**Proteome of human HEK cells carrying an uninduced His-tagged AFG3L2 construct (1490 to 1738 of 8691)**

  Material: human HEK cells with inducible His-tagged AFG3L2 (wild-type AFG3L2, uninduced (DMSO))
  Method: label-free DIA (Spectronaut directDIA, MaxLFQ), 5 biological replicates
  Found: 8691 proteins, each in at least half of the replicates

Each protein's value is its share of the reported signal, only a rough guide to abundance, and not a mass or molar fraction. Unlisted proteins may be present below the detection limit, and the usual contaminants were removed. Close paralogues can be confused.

  MORC2 ATPase MORC2; 92 ppm
  ARGLU1 Arginine and glutamate-rich protein 1; 92 ppm
  CARS2 Probable cysteine--tRNA ligase, mitochondrial; 92 ppm
  UBQLN2 Ubiquilin-2; 92 ppm
  SEPTIN8 Septin-8; 91 ppm
  DPP9 Dipeptidyl peptidase 9; 91 ppm
  DERL1 Derlin-1; 91 ppm
  STAU2 Double-stranded RNA-binding protein Staufen homolog 2; 91 ppm
  CEP170 Centrosomal protein of 170 kDa; 91 ppm
  SNX5 Sorting nexin-5; 91 ppm
  CCAR1 Cell division cycle and apoptosis regulator protein 1; 91 ppm
  FERMT2 Fermitin family homolog 2; 91 ppm
  PALS2 Protein PALS2; 91 ppm
  DDX50 ATP-dependent RNA helicase DDX50; 91 ppm
  NIBAN2 Protein Niban 2; 91 ppm
  ASCC3 Activating signal cointegrator 1 complex subunit 3; 91 ppm
  MIA3 Transport and Golgi organization protein 1 homolog; 90 ppm
  CASK Peripheral plasma membrane protein CASK; 90 ppm
  CD2AP CD2-associated protein; 90 ppm
  LRRC41 Leucine-rich repeat-containing protein 41; 90 ppm
  POLR2E DNA-directed RNA polymerases I, II, and III subunit RPABC1; 90 ppm
  IQGAP2 Ras GTPase-activating-like protein IQGAP2; 90 ppm
  RCL1 RNA 3'-terminal phosphate cyclase-like protein; 90 ppm
  UBA5 Ubiquitin-like modifier-activating enzyme 5; 89 ppm
  CPSF1 Cleavage and polyadenylation specificity factor subunit 1; 89 ppm
  NDUFS1 NADH-ubiquinone oxidoreductase 75 kDa subunit, mitochondrial; 89 ppm
  MTA3 Metastasis-associated protein MTA3; 89 ppm
  ZMYM4 Zinc finger MYM-type protein 4; 89 ppm
  MPI Mannose-6-phosphate isomerase; 89 ppm
  PFDN4 Prefoldin subunit 4; 89 ppm
  H2BC12/H2BC12L/H2BC4 Histone H2B type 1-K; 89 ppm
  GBE1 1,4-alpha-glucan-branching enzyme; 88 ppm
  SLC25A24 Mitochondrial adenyl nucleotide antiporter SLC25A24; 88 ppm
  PANK4 4'-phosphopantetheine phosphatase; 88 ppm
  ABCF2 ATP-binding cassette sub-family F member 2; 88 ppm
  NLE1 Notchless protein homolog 1; 88 ppm
  KIF2C Kinesin-like protein KIF2C; 88 ppm
  EHD3 EH domain-containing protein 3; 88 ppm
  UBXN1 UBX domain-containing protein 1; 88 ppm
  PRPF38B Pre-mRNA-splicing factor 38B; 88 ppm
  NUP35 Nucleoporin NUP35; 88 ppm
  CHAMP1 Chromosome alignment-maintaining phosphoprotein 1; 88 ppm
  RAB13 Ras-related protein Rab-13; 88 ppm
  IPO11 Importin-11; 87 ppm
  GRAMD1A Protein Aster-A; 87 ppm
  ARHGEF2 Rho guanine nucleotide exchange factor 2; 87 ppm
  ACBD3 Golgi resident protein GCP60; 87 ppm
  IST1 IST1 homolog; 87 ppm
  DCTN4 Dynactin subunit 4; 87 ppm
  POLR3A DNA-directed RNA polymerase III subunit RPC1; 86 ppm
  TRUB1 Pseudouridylate synthase TRUB1; 86 ppm
  RCN1 Reticulocalbin-1; 86 ppm
  SLC12A2 Solute carrier family 12 member 2; 86 ppm
  TAGLN Transgelin; 86 ppm
  PRPSAP2 Phosphoribosyl pyrophosphate synthase-associated protein 2; 86 ppm
  ATXN2 Ataxin-2; 86 ppm
  LAMB1 Laminin subunit beta-1; 86 ppm
  USP11 Ubiquitin carboxyl-terminal hydrolase 11; 86 ppm
  ECPAS Proteasome adapter and scaffold protein ECM29; 86 ppm
  THOC6 THO complex subunit 6; 85 ppm
  NAE1 NEDD8-activating enzyme E1 regulatory subunit; 85 ppm
  TUBGCP2 Gamma-tubulin complex component 2; 85 ppm
  SSU72 RNA polymerase II subunit A C-terminal domain phosphatase SSU72; 85 ppm
  POP1 Ribonucleases P/MRP protein subunit POP1; 85 ppm
  GIPC1 PDZ domain-containing protein GIPC1; 85 ppm
  LRRFIP1 Leucine-rich repeat flightless-interacting protein 1; 85 ppm
  CPPED1 Serine/threonine-protein phosphatase CPPED1; 85 ppm
  RNMT mRNA cap guanine-N(7) methyltransferase; 84 ppm
  CMTR1 Cap-specific mRNA (nucleoside-2'-O-)-methyltransferase 1; 84 ppm
  KLHDC4 Kelch domain-containing protein 4; 84 ppm
  MRPL23 Large ribosomal subunit protein uL23m; 84 ppm
  NCBP3 Nuclear cap-binding protein subunit 3; 84 ppm
  PPP4R3A Serine/threonine-protein phosphatase 4 regulatory subunit 3A; 84 ppm
  GRB2 Growth factor receptor-bound protein 2; 84 ppm
  CDK9 Cyclin-dependent kinase 9; 84 ppm
  PDS5B Sister chromatid cohesion protein PDS5 homolog B; 84 ppm
  SH3GLB2 Endophilin-B2; 84 ppm
  DBT Lipoamide acyltransferase component of branched-chain alpha-keto acid dehydrogenase complex, mitochondrial; 84 ppm
  HMGA2 High mobility group protein HMGI-C; 84 ppm
  YTHDF1 YTH domain-containing family protein 1; 84 ppm
  MAP1S Microtubule-associated protein 1S; 84 ppm
  PUM1 Pumilio homolog 1; 84 ppm
  RBM17 Splicing factor 45; 84 ppm
  MPG DNA-3-methyladenine glycosylase; 84 ppm
  CCDC50 Coiled-coil domain-containing protein 50; 83 ppm
  RNF20 E3 ubiquitin-protein ligase BRE1A; 83 ppm
  HDHD5 Haloacid dehalogenase-like hydrolase domain-containing 5; 83 ppm
  HDGFL2 Hepatoma-derived growth factor-related protein 2; 83 ppm
  ASCC2 Activating signal cointegrator 1 complex subunit 2; 83 ppm
  FRG1 Protein FRG1; 83 ppm
  DDX51 ATP-dependent RNA helicase DDX51; 83 ppm
  BRD2 Bromodomain-containing protein 2; 83 ppm
  LPCAT3 Lysophospholipid acyltransferase 5; 83 ppm
  MMUT Methylmalonyl-CoA mutase, mitochondrial; 83 ppm
  SH3GL2 Endophilin-A1; 83 ppm
  TERF2IP Telomeric repeat-binding factor 2-interacting protein 1; 83 ppm
  NDUFS7 NADH dehydrogenase [ubiquinone] iron-sulfur protein 7, mitochondrial; 83 ppm
  DNAJB11 DnaJ homolog subfamily B member 11; 83 ppm
  UTP20 Small subunit processome component 20 homolog; 82 ppm
  DPYSL5 Dihydropyrimidinase-related protein 5; 82 ppm
  EMC2 ER membrane protein complex subunit 2; 82 ppm
  MBOAT7 Membrane-bound acylglycerophosphatidylinositol O-acyltransferase MBOAT7; 82 ppm
  DUSP3 Dual specificity protein phosphatase 3; 82 ppm
  POLR1B DNA-directed RNA polymerase I subunit RPA2; 82 ppm
  ALDH5A1 Succinate-semialdehyde dehydrogenase, mitochondrial; 82 ppm
  YTHDF3 YTH domain-containing family protein 3; 82 ppm
  NDUFA9 NADH dehydrogenase [ubiquinone] 1 alpha subcomplex subunit 9, mitochondrial; 82 ppm
  HDDC2 5'-deoxynucleotidase HDDC2; 82 ppm
  ETFA Electron transfer flavoprotein subunit alpha, mitochondrial; 82 ppm
  ERGIC3 Endoplasmic reticulum-Golgi intermediate compartment protein 3; 81 ppm
  NADK2 NAD kinase 2, mitochondrial; 81 ppm
  COQ8A Atypical kinase COQ8A, mitochondrial; 81 ppm
  VTA1 Vacuolar protein sorting-associated protein VTA1 homolog; 81 ppm
  CHD1L Chromodomain-helicase-DNA-binding protein 1-like; 81 ppm
  YTHDC2 3'-5' RNA helicase YTHDC2; 81 ppm
  ECHDC1 Ethylmalonyl-CoA decarboxylase; 81 ppm
  MTOR Serine/threonine-protein kinase mTOR; 81 ppm
  GFPT1 Glutamine--fructose-6-phosphate aminotransferase [isomerizing] 1; 81 ppm
  ASAH1 Acid ceramidase; 80 ppm
  RELA Transcription factor p65; 80 ppm
  LNPK Endoplasmic reticulum junction formation protein lunapark; 80 ppm
  UNC119B Protein unc-119 homolog B; 80 ppm
  ERMP1 Endoplasmic reticulum metallopeptidase 1; 80 ppm
  CAPNS1 Calpain small subunit 1; 80 ppm
  ZPR1 Zinc finger protein ZPR1; 80 ppm
  SUGP2 SURP and G-patch domain-containing protein 2; 80 ppm
  NUP153 Nuclear pore complex protein Nup153; 80 ppm
  COASY Bifunctional coenzyme A synthase; 80 ppm
  EFHD2 EF-hand domain-containing protein D2; 80 ppm
  MMS19 MMS19 nucleotide excision repair protein homolog; 80 ppm
  LTN1 E3 ubiquitin-protein ligase listerin; 80 ppm
  BCCIP BRCA2 and CDKN1A-interacting protein; 80 ppm
  RBBP6 E3 ubiquitin-protein ligase RBBP6; 79 ppm
  MAP2K6 Dual specificity mitogen-activated protein kinase kinase 6; 79 ppm
  EXOSC6 Exosome complex component MTR3; 79 ppm
  TWF1 Twinfilin-1; 79 ppm
  KDM3B Lysine-specific demethylase 3B; 79 ppm
  CCDC134 Coiled-coil domain-containing protein 134; 79 ppm
  CTR9 RNA polymerase-associated protein CTR9 homolog; 79 ppm
  ERO1A ERO1-like protein alpha; 79 ppm
  PDLIM5 PDZ and LIM domain protein 5; 79 ppm
  BPTF Nucleosome-remodeling factor subunit BPTF; 79 ppm
  POR NADPH--cytochrome P450 reductase; 78 ppm
  TCAF1 TRPM8 channel-associated factor 1; 78 ppm
  INF2 Inverted formin-2; 78 ppm
  SEC16A Protein transport protein Sec16A; 78 ppm
  CYFIP2 Cytoplasmic FMR1-interacting protein 2; 78 ppm
  DTD1 D-aminoacyl-tRNA deacylase 1; 78 ppm
  UBA3 NEDD8-activating enzyme E1 catalytic subunit; 78 ppm
  TJP2 Tight junction protein 2; 78 ppm
  FAM120A Constitutive coactivator of PPAR-gamma-like protein 1; 78 ppm
  PICALM Phosphatidylinositol-binding clathrin assembly protein; 78 ppm
  PGRMC2 Membrane-associated progesterone receptor component 2; 78 ppm
  KYAT3 Kynurenine--oxoglutarate transaminase 3; 77 ppm
  HAUS5 HAUS augmin-like complex subunit 5; 77 ppm
  ATP6V1C1 V-type proton ATPase subunit C 1; 77 ppm
  PRIM2 DNA primase large subunit; 77 ppm
  LIG1 DNA ligase 1; 77 ppm
  DDI2 Protein DDI1 homolog 2; 77 ppm
  PDHB Pyruvate dehydrogenase E1 component subunit beta, mitochondrial; 77 ppm
  GPAA1 GPI-anchor transamidase component GPAA1; 77 ppm
  NHS Actin remodeling regulator NHS; 77 ppm
  IRF2BP1 Interferon regulatory factor 2-binding protein 1; 77 ppm
  PLOD3 Multifunctional procollagen lysine hydroxylase and glycosyltransferase LH3; 77 ppm
  BRD3 Bromodomain-containing protein 3; 76 ppm
  RFC1 Replication factor C subunit 1; 76 ppm
  BRIX1 Ribosome biogenesis protein BRX1 homolog; 76 ppm
  TRMT1L tRNA (guanine(27)-N(2))-dimethyltransferase; 76 ppm
  LCLAT1 Lysocardiolipin acyltransferase 1; 76 ppm
  TRIM33 E3 ubiquitin-protein ligase TRIM33; 76 ppm
  ATP2B1 Plasma membrane calcium-transporting ATPase 1; 76 ppm
  MRPL46 Large ribosomal subunit protein mL46; 76 ppm
  NELFE Negative elongation factor E; 76 ppm
  MYO1C Unconventional myosin-Ic; 76 ppm
  THOC5 THO complex subunit 5; 76 ppm
  CWF19L1 CWF19-like protein 1; 76 ppm
  ATP6AP1 V-type proton ATPase subunit S1; 76 ppm
  FIP1L1 Pre-mRNA 3'-end-processing factor FIP1; 76 ppm
  ECI2 Enoyl-CoA delta isomerase 2; 76 ppm
  SDF2L1 Stromal cell-derived factor 2-like protein 1; 76 ppm
  JUP Junction plakoglobin; 75 ppm
  RBM8A RNA-binding protein 8A; 75 ppm
  MRPL11 Large ribosomal subunit protein uL11m; 75 ppm
  GTPBP1 GTP-binding protein 1; 75 ppm
  TUBB2A Tubulin beta-2A chain; 75 ppm
  DDAH1 N(G),N(G)-dimethylarginine dimethylaminohydrolase 1; 75 ppm
  SNRPD1 Small nuclear ribonucleoprotein Sm D1; 75 ppm
  SCARB2 Lysosome membrane protein 2; 75 ppm
  RECQL ATP-dependent DNA helicase Q1; 75 ppm
  WDR5 WD repeat-containing protein 5; 75 ppm
  SDCBP Syntenin-1; 75 ppm
  POLE DNA polymerase epsilon catalytic subunit A; 75 ppm
  DCAKD Dephospho-CoA kinase domain-containing protein; 75 ppm
  TRA2A Transformer-2 protein homolog alpha; 75 ppm
  PSPH Phosphoserine phosphatase; 75 ppm
  POLR1A DNA-directed RNA polymerase I subunit RPA1; 75 ppm
  GCLC Glutamate--cysteine ligase catalytic subunit; 74 ppm
  ADPRS ADP-ribosylhydrolase ARH3; 74 ppm
  CHMP7 Charged multivesicular body protein 7; 74 ppm
  PCYT2 Ethanolamine-phosphate cytidylyltransferase; 74 ppm
  FAR1 Fatty acyl-CoA reductase 1; 74 ppm
  IFIT5 Interferon-induced protein with tetratricopeptide repeats 5; 74 ppm
  CDC23 Cell division cycle protein 23 homolog; 74 ppm
  NAA50 N-alpha-acetyltransferase 50; 74 ppm
  SMARCE1 SWI/SNF-related matrix-associated actin-dependent regulator of chromatin subfamily E member 1; 74 ppm
  HSPBP1 Hsp70-binding protein 1; 74 ppm
  MLF2 Myeloid leukemia factor 2; 74 ppm
  GMPPB Mannose-1-phosphate guanylyltransferase catalytic subunit beta; 74 ppm
  TRIP12 E3 ubiquitin-protein ligase TRIP12; 74 ppm
  FAF1 FAS-associated factor 1; 74 ppm
  PI4KA Phosphatidylinositol 4-kinase alpha; 73 ppm
  AFG2A ATPase family gene 2 protein homolog A; 73 ppm
  GNS N-acetylglucosamine-6-sulfatase; 73 ppm
  ESYT2 Extended synaptotagmin-2; 73 ppm
  PAXBP1 PAX3- and PAX7-binding protein 1; 73 ppm
  PDE6D Retinal rod rhodopsin-sensitive cGMP 3',5'-cyclic phosphodiesterase subunit delta; 73 ppm
  URB2 Unhealthy ribosome biogenesis protein 2 homolog; 73 ppm
  TUBGCP3 Gamma-tubulin complex component 3; 73 ppm
  CEBPZ CCAAT/enhancer-binding protein zeta; 73 ppm
  SRSF6 Serine/arginine-rich splicing factor 6; 73 ppm
  NOL12 Nucleolar protein 12; 73 ppm
  C8orf33 UPF0488 protein C8orf33; 73 ppm
  MAP7D1 MAP7 domain-containing protein 1; 73 ppm
  RAP2A Ras-related protein Rap-2a; 72 ppm
  GPX4 Phospholipid hydroperoxide glutathione peroxidase GPX4; 72 ppm
  SH3GL1 Endophilin-A2; 72 ppm
  NIN Ninein; 72 ppm
  PKP2 Plakophilin-2; 72 ppm
  S100A13 Protein S100-A13; 72 ppm
  CA8 Carbonic anhydrase-related protein; 72 ppm
  SLC7A1 High affinity cationic amino acid transporter 1; 72 ppm
  LAMTOR1 Ragulator complex protein LAMTOR1; 72 ppm
  ERO1B ERO1-like protein beta; 72 ppm
  POLA1 DNA polymerase alpha catalytic subunit; 72 ppm
  FECH Ferrochelatase, mitochondrial; 72 ppm
  SEPTIN2 Septin-2; 72 ppm
  TMX2 Thioredoxin-related transmembrane protein 2; 72 ppm
  KIN DNA/RNA-binding protein KIN17; 72 ppm
  METTL2B tRNA N(3)-cytidine methyltransferase METTL2B; 72 ppm
  SMARCD1 SWI/SNF-related matrix-associated actin-dependent regulator of chromatin subfamily D member 1; 72 ppm
  CPVL Probable serine carboxypeptidase CPVL; 71 ppm
  ETFDH Electron transfer flavoprotein-ubiquinone oxidoreductase, mitochondrial; 71 ppm
  ZC3H4 Zinc finger CCCH domain-containing protein 4; 71 ppm
  PRKAA2 5'-AMP-activated protein kinase catalytic subunit alpha-2; 71 ppm
  HLA-C HLA class I histocompatibility antigen, C alpha chain; 71 ppm
  ABRAXAS2 BRISC complex subunit Abraxas 2; 71 ppm
  MRPL41 Large ribosomal subunit protein mL41; 71 ppm
  TXNL4A Thioredoxin-like protein 4A; 71 ppm
  CRNKL1 Crooked neck-like protein 1; 71 ppm